## Nuclear factor 7 (xnf7) in Xenopus tropicalis

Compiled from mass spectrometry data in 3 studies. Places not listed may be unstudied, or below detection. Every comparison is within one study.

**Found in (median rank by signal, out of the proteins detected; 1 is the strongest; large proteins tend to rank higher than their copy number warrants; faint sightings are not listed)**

embryo [#95 of 1900 (1 study)]
back skin [#250 of 2100 (1 study)]
toe tip [#350 of 2300 (1 study)]
toe tip with claw [#510 of 2100 (1 study)]

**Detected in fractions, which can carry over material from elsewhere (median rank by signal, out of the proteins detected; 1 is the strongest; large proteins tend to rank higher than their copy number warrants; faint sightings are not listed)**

skin, stratum corneum [#340 of 1200 (1 study)]